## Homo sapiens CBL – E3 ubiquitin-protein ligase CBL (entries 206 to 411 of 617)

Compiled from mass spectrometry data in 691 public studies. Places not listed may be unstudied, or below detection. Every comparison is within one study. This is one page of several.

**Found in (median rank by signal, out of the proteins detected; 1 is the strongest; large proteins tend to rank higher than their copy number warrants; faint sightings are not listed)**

- HEL92.1.7 cells | rank 2800 of 5800 (1 study)
- glioma stem cells | rank 3400 of 8500 (2 studies, 3100 to 3700)
- C-28/I2 cells | rank 2300 of 3800 (1 study)
- OCI-AML3 cells | rank 2400 of 4300 (3 studies, 2300 to 2800)
- subcutaneous adipose tissue | rank 2300 of 3900 (1 study)
- differentiated neurons | rank 2100 of 3200 (1 study)
- bone marrow mesenchymal stromal cells | rank 2800 of 5800 (1 study)
- MDA-MB-231 cells | rank 2900 of 6000 (18 studies, middle half 2700 to 3100)
- HFFF-TERT fibroblasts (Homo sapiens with Human betaherpesvirus 5) | rank 2900 of 6200 (1 study)
- OKF6/TERT1 cells | rank 2400 of 4100 (1 study)
- HLE-B3 cells | rank 2500 of 4600 (1 study)
- pluripotent stem cells | rank 2800 of 5600 (1 study)
- substantia nigra | rank 2700 of 5200 (1 study)
- liver sinusoidal endothelial cells | rank 3100 of 6800 (1 study)
- GAMG cells | rank 3100 of 7000 (2 studies, 3000 to 3100)
- peripheral blood leukocytes | rank 2400 of 4100 (1 study)
- cultured cancer cells | rank 3400 of 8300 (1 study)
- AML cells | rank 2900 of 6000 (3 studies, 2800 to 2900)
- frontal cortex | rank 2800 of 5500 (2 studies, 2600 to 2900)
- cultured breast cell line | rank 3100 of 6900 (1 study)
- CD34+ hematopoietic stem/progenitor cells | rank 3100 of 7000 (1 study)
- MCF-7 cells | rank 3200 of 7300 (12 studies, middle half 2700 to 3900)
- cultured adipocytes | rank 2900 of 6000 (1 study)
- K562 cells | rank 3100 of 6500 (18 studies, middle half 2500 to 3600)
- H441 cells | rank 3300 of 7700 (2 studies, 2900 to 3800)
- AsPC-1 cells | rank 2800 of 5300 (2 studies, 2500 to 3100)
- SNU-C5 cells | rank 3400 of 8000 (1 study)
- SK-OV-3 cells | rank 2600 of 4800 (3 studies, 1400 to 3300)
- dermal lymphatic endothelial cells | rank 2600 of 4600 (1 study)
- AC16 cells (Homo sapiens with Severe acute respiratory syndrome coronavirus 2) | rank 2500 of 4400 (1 study)
- cancer cell lines | rank 3200 of 6900 (2 studies, 3000 to 3400)
- aortic endothelial cells | rank 3000 of 6100 (2 studies, 2600 to 3400)
- BE(2)-C cells | rank 2800 of 5400 (2 studies, 2100 to 3600)
- EA.hy926 cells | rank 3400 of 7900 (2 studies, 3300 to 3500)
- temporal lobe | rank 2400 of 3800 (1 study)
- osteosarcoma cells | rank 3300 of 7100 (1 study)
- ARPE-19 cells | rank 3100 of 6600 (2 studies, 3000 to 3300)
- U937 cells | rank 3000 of 5800 (5 studies, 1400 to 3600)
- leukemic stem/progenitor cells | rank 3500 of 7800 (1 study)
- Kasumi-1 cells | rank 2600 of 4500 (3 studies, 2000 to 3100)
- umbilical vein endothelial cells | rank 3000 of 5900 (3 studies, 2300 to 3300)
- EGI-1 cells | rank 3000 of 5800 (1 study)
- tumor pericytes | rank 3000 of 5600 (1 study)
- MV4-11 cells | rank 3300 of 6700 (5 studies, 1500 to 3800)
- MIA PaCa-2 cells | rank 3100 of 6100 (7 studies, 2600 to 4000)
- OV81.2 cells | rank 3400 of 7200 (1 study)
- T47D cells | rank 3000 of 5700 (4 studies, 1600 to 3900)
- CHME3 cells | rank 2500 of 3800 (1 study)
- HFFF-TERT fibroblasts | rank 3300 of 6900 (2 studies, 3000 to 3700)
- bone marrow mesenchymal stem cells | rank 3400 of 7100 (1 study)
- HFFF-TERT fibroblasts (Homo sapiens with Vaccinia virus) | rank 3400 of 6900 (2 studies, 3100 to 3600)
- HT-1080 cells | rank 3600 of 8200 (3 studies, 2400 to 4100)
- ovarian tumor | rank 3600 of 8100 (2 studies, 3300 to 4000)
- LNCaP AI cells | rank 3300 of 6700 (1 study)
- HAP1 cells | rank 3400 of 7100 (9 studies, middle half 2200 to 3700)
- lung | rank 4000 of 9800 (2 studies, 3700 to 4300)
- HaCaT cells | rank 3700 of 8400 (3 studies, 2800 to 3800)
- DLD-1 cells | rank 3800 of 8900 (3 studies, 3600 to 4300)
- MFM223 and MDA-MB-231 cells | rank 3400 of 6900 (1 study)
- vertebra | rank 3100 of 5700 (1 study)
- hESC-derived organoids | rank 3400 of 7200 (1 study)
- BT-474 cells | rank 3500 of 7300 (2 studies, 2400 to 4600)
- cholangiocytes | rank 3500 of 7500 (1 study)
- Calu-3 cells | rank 3500 of 7400 (1 study)
- QBI-293 cells | rank 3400 of 7000 (1 study)
- AGS cells | rank 3300 of 6500 (2 studies, 2800 to 3700)
- HT-29 cells | rank 3700 of 8300 (4 studies, 3200 to 3900)
- medulloblastoma | rank 3600 of 7700 (2 studies, 3300 to 3800)
- ML-2 cells | rank 3100 of 5800 (1 study)
- LS180 cells | rank 4300 of 11000 (1 study)
- peripheral blood leukemia cells | rank 3100 of 5600 (3 studies, 2600 to 3100)
- fibroblasts (Homo sapiens with Murine respirovirus) | rank 3500 of 7300 (1 study)
- MelJuSo cells | rank 3400 of 6700 (1 study)
- NCI-H2030 cells | rank 3100 of 5600 (2 studies, 2800 to 3400)
- pancreatic cancer cell lines | rank 2400 of 3500 (1 study)
- double-positive cells | rank 3100 of 5800 (1 study)
- EOL-1 cells | rank 3200 of 5900 (1 study)
- HEK293 cells | rank 3500 of 7100 (25 studies, middle half 2700 to 3800)
- AC16 cells | rank 3300 of 6500 (2 studies, 3000 to 3600)
- pelvis bone marrow | rank 3100 of 5500 (1 study)
- KURAMOCHI cells | rank 3000 of 5100 (1 study)
- MDA-MB-231-LM2 cells | rank 3100 of 5600 (1 study)
- MEG-01 cells | rank 3600 of 7300 (2 studies, 2000 to 5100)
- SiHa cells (Homo sapiens with Human papillomavirus type 16) | rank 2600 of 3900 (1 study)
- BeWo b30 cells | rank 2600 of 4000 (1 study)
- SK-N-BE(2) cells (Homo sapiens with Human alphaherpesvirus 3) | rank 3100 of 5600 (1 study)
- peripheral blood AML blasts | rank 3100 of 5500 (1 study)
- SK-BR-3 cells | rank 3200 of 5700 (2 studies, 2600 to 3700)
- pelvis | rank 3100 of 5400 (1 study)
- luminal progenitor cells | rank 3200 of 5800 (1 study)
- DKFZ-BT66 cells | rank 3200 of 5700 (1 study)
- aortic smooth muscle cells | rank 3100 of 5300 (1 study)
- MCF10A cells | rank 3600 of 7300 (4 studies, 3200 to 4400)
- SK-MEL-2 cells | rank 3400 of 6600 (1 study)
- skull | rank 2700 of 4200 (2 studies, 2100 to 3400)
- entorhinal cortex | rank 2900 of 4800 (1 study)
- vertebra bone marrow | rank 3100 of 5400 (1 study)
- T2 cells | rank 2900 of 4700 (1 study)
- diffuse intrinsic pontine glioma cells | rank 2600 of 3800 (1 study)
- U2OS cells | rank 3600 of 7400 (7 studies, 2600 to 4500)
- HFFF2 cells | rank 3500 of 6700 (1 study)
- neurons | rank 3200 of 5800 (1 study)
- PL-21 cells | rank 3200 of 5700 (1 study)
- foreskin fibroblasts | rank 3600 of 7200 (1 study)
- hippocampus | rank 3000 of 5000 (2 studies, 2900 to 3200)
- medulloblastoma tumor | rank 3900 of 8300 (1 study)
- BLM cells | rank 3800 of 7700 (1 study)
- MAST109 cells | rank 4000 of 8700 (1 study)
- CA1 region of hippocampus | rank 3100 of 5300 (1 study)
- low-grade serous ovarian carcinoma cell lines | rank 3200 of 5500 (1 study)
- ES-2 cells | rank 3000 of 4800 (1 study)
- Mast97 cells | rank 4000 of 8700 (1 study)
- SNU-387 cells | rank 3400 of 6300 (2 studies, 3000 to 3800)
- LNCaP cells | rank 3700 of 7600 (2 studies, 3600 to 3800)
- giant cell tumor of bone cells | rank 3600 of 7000 (1 study)
- PNT1A cells | rank 3100 of 5300 (1 study)
- WM239A cells | rank 3600 of 7200 (1 study)
- SK-N-SH cells (Homo sapiens with Severe acute respiratory syndrome coronavirus 2) | rank 2900 of 4600 (1 study)
- KCNR cells | rank 4000 of 8700 (1 study)
- SD-1 cells | rank 3300 of 5700 (1 study)
- HMC3 cells | rank 3900 of 8100 (2 studies, 2500 to 5300)
- TIG-3 cells | rank 3500 of 6700 (1 study)
- temporal artery | rank 2800 of 4200 (1 study)
- fibroblasts | rank 3400 of 6000 (4 studies, 2800 to 3900)
- MOLM-13 cells | rank 3300 of 5800 (3 studies, 2300 to 3800)
- HBEC3-KT cells | rank 3000 of 4600 (1 study)
- KG-1 cells | rank 3400 of 6000 (1 study)
- OVSAHO cells | rank 3100 of 5000 (1 study)
- BT-20 cells | rank 3900 of 8100 (1 study)
- T-ALL cells | rank 3800 of 7500 (1 study)
- 293T cells (Homo sapiens with Severe acute respiratory syndrome coronavirus 2) | rank 3800 of 7600 (1 study)
- dermal microvascular endothelial cells | rank 3600 of 6700 (2 studies, 3000 to 4200)
- Ewing sarcoma cells | rank 3800 of 7300 (1 study)
- D283 Med cells | rank 4300 of 9600 (1 study)
- dentate gyrus | rank 3100 of 4900 (1 study)
- 293T cells | rank 3800 of 7600 (1 study)
- Ewing sarcoma xenograft tumors (Homo sapiens with Mus musculus) | rank 3300 of 5600 (1 study)
- urothelial cells | rank 3800 of 7500 (1 study)
- MUTZ-3 cells | rank 2900 of 4200 (1 study)
- mesenchymal stem cells | rank 3700 of 6900 (2 studies, 3600 to 3800)
- colorectal cancer organoids | rank 3600 of 6400 (1 study)
- midbrain organoids | rank 3500 of 6300 (1 study)
- A-498 cells | rank 3900 of 7400 (1 study)
- HepG2 cells | rank 4100 of 8200 (9 studies, middle half 3000 to 4300)
- urothelial cells (Homo sapiens with BK polyomavirus) | rank 3900 of 7500 (1 study)
- occipital artery | rank 2900 of 4200 (1 study)
- colon | rank 3400 of 5800 (2 studies, 2900 to 4000)
- sperm | rank 3700 of 6800 (2 studies, 2400 to 5000)
- NCI-H1975 cells | rank 4000 of 7900 (1 study)
- mobilized peripheral blood CD34+ cells | rank 4100 of 8300 (1 study)
- HCT-15 cells | rank 3500 of 5900 (2 studies, 3400 to 3500)
- ovarian clear cell carcinoma cells | rank 3600 of 6100 (1 study)
- iPSC-derived cardiac cells | rank 3800 of 6800 (1 study)
- SK-MEL-239 cells | rank 3100 of 4700 (1 study)
- K029A cells | rank 3700 of 6600 (1 study)
- iPSC-derived midbrain dopaminergic neurons | rank 3800 of 6800 (2 studies, 3300 to 4300)
- HPAF-II cells | rank 3200 of 4900 (1 study)
- SK-N-BE(2)-C cells | rank 3200 of 4700 (1 study)
- renal proximal tubular epithelial cells (Homo sapiens with BK polyomavirus) | rank 4000 of 7500 (1 study)
- myotubes | rank 3200 of 4800 (1 study)
- U-87 MG cells | rank 4100 of 7900 (2 studies, 3900 to 4300)
- iPSC-derived astrocytes | rank 3900 of 6900 (3 studies, 2900 to 4600)
- iPSC-derived myoblasts | rank 3500 of 5700 (1 study)
- HaCaT cells (Homo sapiens with Human alphaherpesvirus 1) | rank 3500 of 5800 (1 study)
- bladder cancer cell lines | rank 3300 of 4900 (1 study)
- KM12SM cells | rank 3900 of 6700 (1 study)
- Huh7 cells | rank 4200 of 7900 (6 studies, 1300 to 4600)
- prefrontal cortex | rank 4400 of 8500 (1 study)
- osteoblasts | rank 4000 of 7100 (1 study)
- HEL cells | rank 3500 of 5500 (1 study)
- Calu-3 cells (Homo sapiens with Severe acute respiratory syndrome coronavirus 2) | rank 4100 of 7400 (2 studies, 3300 to 4900)
- perirhinal cortex | rank 3300 of 4900 (1 study)
- Capan-2 cells | rank 3400 of 4900 (1 study)
- SNU-423 cells | rank 3900 of 6600 (1 study)
- renal proximal tubular epithelial cells | rank 4200 of 7500 (1 study)
- A549 cells | rank 4100 of 7400 (12 studies, middle half 3600 to 4700)
- LPS141 cells | rank 4000 of 6600 (1 study)
- Merkel cell carcinoma xenograft tumor (Homo sapiens with Mus musculus) | rank 5000 of 11000 (1 study)
- SCaBER cells | rank 3600 of 5400 (1 study)
- SW1990 cells | rank 4100 of 7000 (1 study)
- iPSC-derived cardiomyocytes | rank 4000 of 6500 (3 studies, 1900 to 4000)
- iPSC-derived midbrain progenitor cells | rank 4000 of 6700 (1 study)
- Huh7 cells (Homo sapiens with Severe acute respiratory syndrome coronavirus 2) | rank 4300 of 7600 (1 study)
- H460 cells | rank 4000 of 6500 (1 study)
- Ishikawa cells | rank 4100 of 6800 (1 study)
- 2-cell embryo | rank 3900 of 6100 (1 study)
- esophagus | rank 3900 of 5900 (2 studies, 3800 to 3900)
- KM12C cells | rank 4100 of 6800 (1 study)
- soleus muscle | rank 3800 of 5800 (1 study)
- temporal cortex | rank 3700 of 5300 (1 study)
- GP2d cells | rank 4200 of 6700 (1 study)
- 1BR3-hTERT cells | rank 4400 of 7400 (1 study)
- HFFF2 cells (Homo sapiens with Human betaherpesvirus 5) | rank 4200 of 6800 (1 study)
- A549 cells (Homo sapiens with Simian adenovirus Y25 with Severe acute respiratory syndrome coronavirus 2) | rank 4100 of 6400 (1 study)
- SKOV3-IP1 cells | rank 4100 of 6300 (1 study)
- granulosa cells | rank 3900 of 5700 (1 study)
- DAOY cells | rank 4300 of 7000 (1 study)
- colorectal adenoma | rank 4100 of 6300 (2 studies, 3600 to 4600)
- breast tumor | rank 4300 of 6700 (1 study)
- KM12 cells | rank 4300 of 6700 (1 study)
- VL-17A cells | rank 4100 of 6100 (1 study)
- HPAC cells | rank 4100 of 6100 (1 study)
- Hep3B2.1-7 cells | rank 4300 of 6600 (1 study)
- Flp-In T-REx 293 cells | rank 4800 of 8300 (1 study)
- OECM-1 cells | rank 4300 of 6700 (1 study)
- lung tumor | rank 4300 of 6600 (3 studies, 3200 to 4500)